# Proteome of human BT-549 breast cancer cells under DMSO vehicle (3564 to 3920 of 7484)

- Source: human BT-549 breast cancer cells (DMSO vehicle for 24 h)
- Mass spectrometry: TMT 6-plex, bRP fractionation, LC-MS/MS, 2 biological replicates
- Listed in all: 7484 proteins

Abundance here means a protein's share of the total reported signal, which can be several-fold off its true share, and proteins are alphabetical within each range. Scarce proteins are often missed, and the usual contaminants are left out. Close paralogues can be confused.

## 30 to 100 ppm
Aladin (AAAS); Angio-associated migratory cell protein (AAMP); Alanine--tRNA ligase, mitochondrial (AARS2); Iron-sulfur clusters transporter ABCB7, mitochondrial (ABCB7); ATP-binding cassette sub-family D member 1 (ABCD1); Abl interactor 1 (ABI1); Ferroptosis suppressor protein 1 (AIFM2); A-kinase anchor protein 1, mitochondrial (AKAP1); Angiomotin (AMOT); Serine/threonine-protein phosphatase 6 regulatory ankyrin repeat subunit A (ANKRD28); Adenomatous polyposis coli protein (APC); Arf-GAP with Rho-GAP domain, ANK repeat and PH domain-containing protein 1 (ARAP1); ADP-ribosylation factor 6 (ARF6); Rho GTPase-activating protein 18 (ARHGAP18); Rho GTPase-activating protein 23 (ARHGAP23); E3 ubiquitin-protein ligase ARIH2 (ARIH2); PRA1 family protein 3 (ARL6IP5); Armadillo repeat-containing protein 1 (ARMC1); Beta-arrestin-2 (ARRB2); Arf-GAP with SH3 domain, ANK repeat and PH domain-containing protein 2 (ASAP2); ATP synthase F(0) complex subunit g, mitochondrial (ATP5MG); Beta-2-microglobulin (B2M); BRISC and BRCA1-A complex member 2 (BABAM2); Bromodomain adjacent to zinc finger domain protein 2A (BAZ2A); HMG box transcription factor BBX (BBX); Branched-chain alpha-ketoacid dehydrogenase kinase (BCKDK).
B-cell CLL/lymphoma 9-like protein (BCL9L); Breakpoint cluster region protein (BCR); Beclin-1 (BECN1); Integrator complex assembly factor BRAT1 (BRAT1); Bromodomain-containing protein 3 (BRD3); Bromodomain-containing protein 8 (BRD8); BUD13 homolog (BUD13); Protein Njmu-R1 (C17orf75); C1GALT1-specific chaperone 1 (C1GALT1C1); Carbonic anhydrase 12 (CA12); Calcineurin-binding protein cabin-1 (CABIN1); Calcium-regulated heat-stable protein 1 (CARHSP1); Cystathionine beta-synthase (CBS); Mitochondrial potassium channel (CCDC51); M-phase inducer phosphatase 2 (CDC25B); Hsp90 co-chaperone Cdc37-like 1 (CDC37L1); Borealin (CDCA8); CUB domain-containing protein 1 (CDCP1); Cadherin-10 (CDH10); Cyclin-dependent kinase 19 (CDK19); Cyclin-dependent kinase 9 (CDK9); Chromodomain Y-like protein (CDYL); Centromere protein C (CENPC); Centrosomal protein of 41 kDa (CEP41); Centrosomal protein 43 (CEP43); CGG triplet repeat-binding protein 1 (CGGBP1).
Mitochondrial intermembrane space import and assembly protein 40 (CHCHD4); Protein cholesin (CHLSN); CDGSH iron-sulfur domain-containing protein 1 (CISD1); Cyclin-dependent kinases regulatory subunit 1 (CKS1B); Lipid scramblase CLPTM1L (CLPTM1L); C-Maf-inducing protein (CMIP); Connector enhancer of kinase suppressor of ras 3 (CNKSR3); Protein canopy homolog 4 (CNPY4); Conserved oligomeric Golgi complex subunit 5 (COG5); COP9 signalosome complex subunit 7b (COPS7B); Coatomer subunit zeta-1 (COPZ1); Cyclic AMP-responsive element-binding protein 1 (CREB1); Alpha-catulin (CTNNAL1); CUE domain-containing protein 2 (CUEDC2); Copper homeostasis protein cutC homolog (CUTC); Cytochrome b5 (CYB5A); Cytochrome b5 type B (CYB5B); Death-associated protein kinase 1 (DAPK1); DDB1- and CUL4-associated factor 11 (DCAF11); Discoidin, CUB and LCCL domain-containing protein 2 (DCBLD2); ATP-dependent RNA helicase DDX55 (DDX55); Density-regulated protein (DENR); Dihydroorotate dehydrogenase (quinone), mitochondrial (DHODH); Short-chain dehydrogenase/reductase 3 (DHRS3); ATP-dependent RNA helicase DHX33 (DHX33); Probable ATP-dependent RNA helicase DHX37 (DHX37).
Putative ATP-dependent RNA helicase DHX57 (DHX57); Diablo IAP-binding mitochondrial protein (DIABLO); Dimethyladenosine transferase (DIMT1); DnaJ homolog subfamily B member 6 (DNAJB6); DnaJ homolog subfamily C member 16 (DNAJC16); Mitochondrial import inner membrane translocase subunit TIM14 (DNAJC19); 5-hydroxymethyl-dUMP N-hydrolase (DNPH1); Deoxyhypusine hydroxylase (DOHH); Dipeptidyl peptidase 4 (DPP4); Kinetochore-associated protein DSN1 homolog (DSN1); E9PEB9_HUMAN Dystonin (DST); Dynein light chain 2, cytoplasmic (DYNLL2); Endonuclease/exonuclease/phosphatase family domain-containing protein 1 (EEPD1); Eukaryotic translation initiation factor 4E type 2 (EIF4E2); Eukaryotic translation initiation factor 4E-binding protein 1 (EIF4EBP1); Eukaryotic translation initiation factor 4E-binding protein 2 (EIF4EBP2); Eukaryotic translation initiation factor 4E transporter (EIF4ENIF1); EARP and GARP complex-interacting protein 1 (EIPR1); ER membrane protein complex subunit 10 (EMC10); ER membrane protein complex subunit 8 (EMC8); Ectonucleotide pyrophosphatase/phosphodiesterase family member 1 (ENPP1); Epsin-2 (EPN2); General transcription and DNA repair factor IIH helicase subunit XPD (ERCC2); General transcription and DNA repair factor IIH helicase/translocase subunit XPB (ERCC3); DNA excision repair protein ERCC-6 (ERCC6); Exosome complex component RRP46 (EXOSC5).
Fumarylacetoacetase (FAH); Protein FAM110B (FAM110B); Protein FAM162A (FAM162A); Phenylalanine--tRNA ligase, mitochondrial (FARS2); Adrenodoxin, mitochondrial (FDX1); Folliculin (FLCN); N-acetylgalactosamine kinase (GALK2); Glutamine amidotransferase-like class 1 domain-containing protein 3, mitochondrial (GATD3); Intron Large complex component GCFC2 (GCFC2); Golgi to ER traffic protein 4 homolog (GET4); DNA replication complex GINS protein PSF3 (GINS3); mRNA export factor GLE1 (GLE1); Golgi-associated plant pathogenesis-related protein 1 (GLIPR2); Mannose-1-phosphate guanylyltransferase regulatory subunit alpha (GMPPA); Guanine nucleotide-binding protein G(I)/G(S)/G(T) subunit beta-1 (GNB1); Guanine nucleotide-binding protein G(I)/G(S)/G(T) subunit beta-2 (GNB2); Protein GOLM2 (GOLM2); G patch domain-containing protein 8 (GPATCH8); Alanine aminotransferase 2 (GPT2); Glutathione S-transferase Mu 1 (GSTM1); GTP-binding protein 1 (GTPBP1); Beta-glucuronidase (GUSB); Hydroxyacylglutathione hydrolase, mitochondrial (HAGH); HAUS augmin-like complex subunit 8 (HAUS8); Hepatoma-derived growth factor-related protein 3 (HDGFL3); HEAT repeat-containing protein 5A (HEATR5A).
Protein HEG homolog 1 (HEG1); Probable helicase with zinc finger domain (HELZ); Hypoxia-inducible factor 1-alpha inhibitor (HIF1AN); Adenosine 5'-monophosphoramidase HINT2 (HINT2); Porphobilinogen deaminase (HMBS); Hemicentin-1 (HMCN1); Heparan sulfate 2-O-sulfotransferase 1 (HS2ST1); Inactive hydroxysteroid dehydrogenase-like protein 1 (HSDL1); Heat shock 70 kDa protein 13 (HSPA13); Intraflagellar transport protein 140 homolog (IFT140); Immunoglobulin-binding protein 1 (IGBP1); Inositol monophosphatase 2 (IMPA2); Inhibitor of growth protein 4 (ING4); Integrator complex subunit 12 (INTS12); Integrator complex subunit 2 (INTS2); Integrator complex subunit 9 (INTS9); Interferon regulatory factor 2-binding protein 1 (IRF2BP1); Probable E3 ubiquitin-protein ligase IRF2BPL (IRF2BPL); Iron-sulfur cluster assembly enzyme ISCU (ISCU); Integrin alpha-5 (ITGA5); Integral membrane protein 2C (ITM2C); Intersectin-2 (ITSN2); Katanin p80 WD40 repeat-containing subunit B1 (KATNB1); BTB/POZ domain-containing protein KCTD9 (KCTD9); Lysine-specific demethylase 3A (KDM3A); KH domain-containing, RNA-binding, signal transduction-associated protein 3 (KHDRBS3).
Putative monooxygenase p33MONOX (KIAA1191); Uncharacterized protein KIAA1671 (KIAA1671); Kinesin-like protein KIF3C (KIF3C); Outer kinetochore KNL1 complex subunit KNL1 (KNL1); Importin subunit alpha-4 (KPNA3); Protein KTI12 homolog (KTI12); Serine beta-lactamase-like protein LACTB, mitochondrial (LACTB); Glutathione S-transferase LANCL1 (LANCL1); Leucine carboxyl methyltransferase 1 (LCMT1); Phosphatidate phosphatase LPIN1 (LPIN1); Putative RNA-binding protein Luc7-like 1 (LUC7L); Dual specificity mitogen-activated protein kinase kinase 7 (MAP2K7); Myc-associated zinc finger protein (MAZ); Methyl-CpG-binding domain protein 2 (MBD2); Mediator of RNA polymerase II transcription subunit 14 (MED14); Mediator of RNA polymerase II transcription subunit 16 (MED16); Mediator of RNA polymerase II transcription subunit 20 (MED20); Mediator of RNA polymerase II transcription subunit 4 (MED4); Mitochondrial fission factor (MFF); Alpha-1,6-mannosyl-glycoprotein 2-beta-N-acetylglucosaminyltransferase (MGAT2); Motile sperm domain-containing protein 2 (MOSPD2); Large ribosomal subunit protein uL13m (MRPL13); Large ribosomal subunit protein mL38 (MRPL38); Large ribosomal subunit protein mL53 (MRPL53); Small ribosomal subunit protein bS6m (MRPS6); Ribosome-recycling factor, mitochondrial (MRRF).
Myocardin-related transcription factor A (MRTFA); Transcription termination factor 3, mitochondrial (MTERF3); Methenyltetrahydrofolate synthase domain-containing protein (MTHFSD); Translation initiation factor IF-2, mitochondrial (MTIF2); Myotubularin (MTM1); Phosphatidylinositol-3,5-bisphosphate 3-phosphatase MTMR3 (MTMR3); Metaxin-2 (MTX2); Myosin light chain kinase, smooth muscle (MYLK); Nuclear receptor coactivator 2 (NCOA2); Nuclear distribution protein nudE homolog 1 (NDE1); NADH dehydrogenase [ubiquinone] 1 alpha subcomplex subunit 13 (NDUFA13); NADH dehydrogenase [ubiquinone] 1 alpha subcomplex subunit 3 (NDUFA3); NADH dehydrogenase [ubiquinone] 1 subunit C2 (NDUFC2); Neuropilin and tolloid-like protein 2 (NETO2); RNA-binding protein NOB1 (NOB1); Nucleolar protein 10 (NOL10); 5-cytosine rRNA methyltransferase NSUN4 (NSUN4); Cytosolic 5'-nucleotidase 3A (NT5C3A); 7-methylguanosine phosphate-specific 5'-nucleotidase (NT5C3B); Protein N-terminal asparagine amidohydrolase (NTAN1); Olfactomedin-like protein 2A (OLFML2A); Origin recognition complex subunit 1 (ORC1); OTU domain-containing protein 4 (OTUD4); Protein mono-ADP-ribosyltransferase PARP9 (PARP9); PRKC apoptosis WT1 regulator protein (PAWR); Pterin-4-alpha-carbinolamine dehydratase 2 (PCBD2).
Propionyl-CoA carboxylase beta chain, mitochondrial (PCCB); Protocadherin-18 (PCDH18); Pre-mRNA cleavage complex 2 protein Pcf11 (PCF11); Phosphoenolpyruvate carboxykinase [GTP], mitochondrial (PCK2); Programmed cell death protein 10 (PDCD10); PDZ and LIM domain protein 2 (PDLIM2); 6-phosphofructo-2-kinase/fructose-2,6-bisphosphatase 4 (PFKFB4); Pleckstrin homology-like domain family B member 1 (PHLDB1); Phosphatidylinositol 4,5-bisphosphate 3-kinase catalytic subunit delta isoform (PIK3CD); PIN2/TERF1-interacting telomerase inhibitor 1 (PINX1); Phosphatidylinositol 4-phosphate 5-kinase type-1 gamma (PIP5K1C); 1-phosphatidylinositol 4,5-bisphosphate phosphodiesterase delta-1 (PLCD1); Mismatch repair endonuclease PMS2 (PMS2); Pyridoxine-5'-phosphate oxidase (PNPO); DNA polymerase alpha subunit B (POLA2); DNA polymerase delta subunit 2 (POLD2); DNA-directed RNA polymerase III subunit RPC2 (POLR3B); Protein O-linked-mannose beta-1,2-N-acetylglucosaminyltransferase 1 (POMGNT1); Peptidyl-prolyl cis-trans isomerase H (PPIH); Serine/threonine-protein phosphatase 4 catalytic subunit (PPP4C); Serine/threonine-protein phosphatase 4 regulatory subunit 3B (PPP4R3B); Lysosomal Pro-X carboxypeptidase (PRCP); Guanine nucleotide-exchange factor SEC12 (PREB); cAMP-dependent protein kinase catalytic subunit alpha (PRKACA); Prosaposin (PSAP); Proteasome activator complex subunit 4 (PSME4).
Proteasome inhibitor PI31 subunit (PSMF1); Phosphatidylserine synthase 1 (PTDSS1); Protein tyrosine phosphatase type IVA 1 (PTP4A1); Receptor-type tyrosine-protein phosphatase gamma (PTPRG); Pituitary tumor-transforming gene 1 protein-interacting protein (PTTG1IP); Pseudouridine-5'-phosphatase (PUDP); Queuine tRNA-ribosyltransferase accessory subunit 2 (QTRT2); Ras-related protein Rab-27B (RAB27B); Ras-related protein Rab-31 (RAB31); Ras-related protein Rab-3B (RAB3B); Ras-related protein Rab-4A (RAB4A); RAF proto-oncogene serine/threonine-protein kinase (RAF1); Ran-binding protein 9 (RANBP9); Putative RNA-binding protein 15B (RBM15B); Probable RNA-binding protein 19 (RBM19); B4DN88_HUMAN RNA-binding motif, single-stranded-interacting protein 1 (RBMS1); RNA-binding motif protein, X-linked 2 (RBMX2); RNA binding motif protein, X-linked-like-1 (RBMXL1); E3 ubiquitin-protein ligase RBX1 (RBX1); Retinol dehydrogenase 13 (RDH13); RAB11-binding protein RELCH (RELCH); Raftlin (RFTN1); DNA-binding protein RFX5 (RFX5); Rho-related GTP-binding protein RhoB (RHOB); Rapamycin-insensitive companion of mTOR (RICTOR); Serine/threonine-protein kinase RIO1 (RIOK1).
Ribonuclease H2 subunit A (RNASEH2A); E3 ubiquitin-protein ligase RNF31 (RNF31); Ribulose-phosphate 3-epimerase (RPE); Lysine-specific demethylase RSBN1L (RSBN1L); AP-4 complex accessory subunit RUSC1 (RUSC1); Scavenger receptor class B member 1 (SCARB1); Syndecan-4 (SDC4); Splicing regulator SDE2 (SDE2); Stromal cell-derived factor 2-like protein 1 (SDF2L1); Semaphorin-4B (SEMA4B); Seizure 6-like protein 2 (SEZ6L2); Splicing factor 3B subunit 5 (SF3B5); Secreted frizzled-related protein 1 (SFRP1); Leucine-rich repeat protein SHOC-2 (SHOC2); Sedoheptulokinase (SHPK); Signal-induced proliferation-associated protein 1 (SIPA1); NAD-dependent protein deacetylase sirtuin-2 (SIRT2); SLAIN motif-containing protein 2 (SLAIN2); Monocarboxylate transporter 1 (SLC16A1); Monocarboxylate transporter 4 (SLC16A3); Neutral amino acid transporter B(0) (SLC1A5); Mitochondrial ornithine transporter 1 (SLC25A15); Sodium/hydrogen exchanger 1 (SLC9A1); Schlafen family member 11 (SLFN11); Mothers against decapentaplegic homolog 5 (SMAD5); Sorting nexin-21 (SNX21).
Sorting nexin-30 (SNX30); Sorting nexin-7 (SNX7); Sepiapterin reductase (SPR); SLIT-ROBO Rho GTPase-activating protein 1 (SRGAP1); Signal recognition particle 19 kDa protein (SRP19); STAM-binding protein (STAMBP); Stromal interaction molecule 1 (STIM1); Serine/threonine-protein kinase 11-interacting protein (STK11IP); Syntaxin-7 (STX7); Sin3 histone deacetylase corepressor complex component SDS3 (SUDS3); Transcription elongation factor SPT4 (SUPT4H1); Rho GTPase-activating protein SYDE1 (SYDE1); Nesprin-1 (SYNE1); TGF-beta-activated kinase 1 and MAP3K7-binding protein 1 (TAB1); Translational activator of cytochrome c oxidase 1 (TACO1); Transcription initiation factor TFIID subunit 5 (TAF5); Transcription initiation factor TFIID subunit 7 (TAF7); Protein TASOR 2 (TASOR2); Transcription elongation factor A protein-like 3 (TCEAL3); Transcription factor 20 (TCF20); Ribosome quality control complex subunit TCF25 (TCF25); Tudor and KH domain-containing protein (TDRKH); Transforming growth factor beta-1-induced transcript 1 protein (TGFB1I1); Transforming growth factor-beta receptor-associated protein 1 (TGFBRAP1); tRNA (32-2'-O)-methyltransferase regulator THADA (THADA); Probable tRNA(His) guanylyltransferase (THG1L).
Cytotoxic granule associated RNA binding protein TIA1 (TIA1); Complex I assembly factor TIMMDC1, mitochondrial (TIMMDC1); Metalloproteinase inhibitor 2 (TIMP2); Protein TMED8 (TMED8); Transmembrane protein 131 (TMEM131); Transmembrane protein 70, mitochondrial (TMEM70); Target of Myb1 membrane trafficking protein (TOM1); Mitochondrial import receptor subunit TOM20 homolog (TOMM20); Torsin-1B (TOR1B); Tumor protein D52 (TPD52); Tumor protein p63-regulated gene 1-like protein (TPRG1L); Trafficking protein particle complex subunit 3 (TRAPPC3); E3 ubiquitin-protein ligase TRIM9 (TRIM9); Tuberin (TSC2); Tetratricopeptide repeat protein 19, mitochondrial (TTC19); TELO2-interacting protein 1 homolog (TTI1); Thioredoxin domain-containing protein 9 (TXNDC9); Ubiquitin-like modifier-activating enzyme 5 (UBA5); Ubiquitin-associated domain-containing protein 2 (UBAC2); Ubiquitin-conjugating enzyme E2 G1 (UBE2G1); UBX domain-containing protein 7 (UBXN7); Uridine-cytidine kinase-like 1 (UCKL1); Protein unc-119 homolog B (UNC119B); Ubiquinol-cytochrome c reductase complex assembly factor 1 (UQCC1); Ubiquitin carboxyl-terminal hydrolase 13 (USP13); Ubiquitin carboxyl-terminal hydrolase 16 (USP16).
Ubiquitin carboxyl-terminal hydrolase 28 (USP28); U3 small nucleolar RNA-associated protein 18 homolog (UTP18); rRNA-processing protein UTP23 homolog (UTP23); Vacuolar protein-sorting-associated protein 25 (VPS25); Vam6/Vps39-like protein (VPS39); Vacuolar protein sorting-associated protein 51 homolog (VPS51); WD repeat and FYVE domain-containing protein 1 (WDFY1); WD repeat-containing protein 18 (WDR18); tRNA (guanine-N(7)-)-methyltransferase non-catalytic subunit WDR4 (WDR4); WD repeat domain phosphoinositide-interacting protein 4 (WDR45); WD repeat-containing protein 47 (WDR47); WD repeat-containing protein 55 (WDR55); WD repeat-containing protein 81 (WDR81); Xaa-Pro aminopeptidase 3 (XPNPEP3); Protein archease (ZBTB8OS); Zinc finger TRAF-type-containing protein 1 (ZFTRAF1); Zinc finger protein 318 (ZNF318); Zinc finger protein 706 (ZNF706); Zinc finger protein 830 (ZNF830).